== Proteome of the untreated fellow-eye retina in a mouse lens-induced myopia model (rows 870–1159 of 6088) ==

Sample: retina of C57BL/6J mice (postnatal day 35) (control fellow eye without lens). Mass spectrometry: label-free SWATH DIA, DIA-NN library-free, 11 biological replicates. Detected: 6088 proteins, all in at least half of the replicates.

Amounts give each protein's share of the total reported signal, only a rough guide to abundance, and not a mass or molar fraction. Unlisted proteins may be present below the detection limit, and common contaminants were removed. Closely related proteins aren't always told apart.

Gene,Abundance (ppm)
Gnas,140
Asrgl1,140
Ppp1cc,140
Btf3l4,140
Nsfl1c,140
Tnpo1,140
Rnh1,140
Cap1,140
Iqsec3,140
Znf207,140
Psmd12,140
Sf3a1,140
Smarcc2,140
Ap3b2,140
Eftud2,140
Gars1,140
Them6,140
Dlg2,140
Ddx6,140
Sntb1,140
Cygb,140
Psmc4,140
Cpne6,140
Ppa2,140
Tars1,140
Ckap4,140
Eif3a,140
Dctn1,140
Negr1,140
Pdhx,140
Smu1,140
Snrnp200,140
Tial1,140
Ruvbl1,140
Pacsin2,140
Prmt1,140
Ublcp1,140
Napa,140
Rpn2,140
Yars1,140
Aldh7a1,130
Mtnd5,130
Ndufs4,130
Dlg4,130
Rap1gds1,130
Aco1,130
Drap1,130
Calcoco1,130
Pcnp,130
Tpt1,130
Slc32a1,130
Rps6ka5,130
Sdhd,130
Tpm1,130
Hcfc1,130
Rhot2,130
Enoph1,130
Arpc5l,130
Lin7c,130
Cdc37,130
Get3,130
Echs1,130
Pgam5,130
Coro1c,130
Pmm1,130
Psmb4,130
Lsm6,130
Pak2,130
Psmd2,130
Cd81,130
Acin1,130
Copa,130
Ipo7,130
Praf2,130
Top1,130
Tmx2,130
Pdxdc1,130
Ttn,130
Rab5c,130
Aldh5a1,130
Fkbp2,130
Gmps,130
Rps29,130
Lancl2,130
Htatsf1,130
Ntm,130
Lmna,130
Gtf2i,130
Mgarp,130
Nif3l1,130
Lypla1,130
Erp44,130
Hmgn5,130
Pqbp1,130
Cfdp1,120
Cnn3,120
Sf1,120
Aldh6a1,120
As3mt,120
Srrt,120
Ndufa11,120
Mylk2,120
Rpl19,120
Erp29,120
Ppp1ca,120
Nudc,120
Rpl36a,120
Rbp1,120
Gpr37,120
Rph3a,120
Tmx3,120
Cdc42,120
Mta2,120
Psmc3,120
Atp6v1g1,120
Eci1,120
Pcbp4,120
Ndufa12,120
Snrpa1,120
Alg2,120
Cds2,120
Tppp,120
Thumpd1,120
Arpc5,120
Rpl8,120
Ndufa7,120
Cds1,120
Mtco1,120
Dnajc6,120
Puf60,120
Elmod2,120
Gpd1l,120
Cltb,120
Psmd1,120
Eprs1,120
Ranbp3,120
Thop1,120
Ncald,120
Spcs2,120
Ina,120
Rheb,120
Ncln,120
Ssr1,120
Chmp5,120
Cul5,120
Slc2a3,120
Trappc3,120
Por,120
Wbp2,120
Rbm8a,120
Rbm3,120
Thrap3,120
Epm2aip1,120
Fasn,120
Copb2,110
Afg3l2,110
Pspc1,110
Rars1,110
Serbp1,110
Rcc2,110
Kdm3b,110
Blvrb,110
Ppm1b,110
Cpt1a,110
Pgrmc2,110
Psmc2,110
Ubqln2,110
Gtpbp1,110
Inpp1,110
Tollip,110
Rad23b,110
Rida,110
Eif3b,110
Nutf2,110
Cul3,110
Smc1a,110
Dhdh,110
Vapb,110
Psmc1,110
Ndrg1,110
Mtnd4,110
Ak4,110
Exosc8,110
Bbs5,110
Fabp5,110
Hsd17b10,110
Psmd6,110
Tmed10,110
Kcnb1,110
Myo5a,110
Dpp3,110
Psmd11,110
Celf1,110
Tnr,110
Tpd52,110
Sumo1,110
Arf6,110
Tcerg1,110
Dnaja2,110
Tf,110
Actl6a,110
Pfdn2,110
Chmp4b,110
Ndufb7,110
Tmed9,110
Tom1l2,110
Cyfip2,110
Sh3bgrl2,110
Psmc5,110
Mars1,110
Vars1,110
Selenoh,110
Sar1b,110
Acp1,110
Coro2b,110
Gna11,110
Rad21,110
Ndufs6,110
Dpp6,110
Apeh,110
Idh2,110
Map1lc3a,110
Hadh,110
Paics,110
Ipo5,110
Basp1,110
Shmt2,110
Gsk3b,110
Ftl1,110
Acaa1a,110
Ncbp2,110
Dnajb6,110
Aimp1,110
RO60,110
Prnp,110
Cops2,110
Ube2l3,110
Ola1,100
Aldh9a1,100
Nmt1,100
Cops4,100
Psmd13,100
Ptprz1,100
Nckap1,100
Ndufb5,100
Ank2,100
Crk,100
Mgst3,100
Pcmtd2,100
Ap3d1,100
Uba3,100
Naca,100
Romo1,100
Dgke,100
Dmxl2,100
Nefl,100
Nedd4,100
Vps26b,100
Elavl3,100
Smchd1,100
Adprh,100
Pin1,100
Txnrd1,100
Rnmt,100
Capza1,100
Sec61b,100
Psmd4,100
Hnrnpul1,100
Nfasc,100
Ctnna2,100
Wdr37,100
Acadvl,100
Dynlrb1,100
RtcA,100
Phf5a,100
Psph,100
Ak3,100
Prom1,100
Rpl37a,100
Nherf1,100
Cab39,100
Snrpf,100
Sccpdh,99
Cp,99
Ranbp1,99
Pgls,99
Dr1,99
Cadm3,99
Ahsa1,99
Asl,99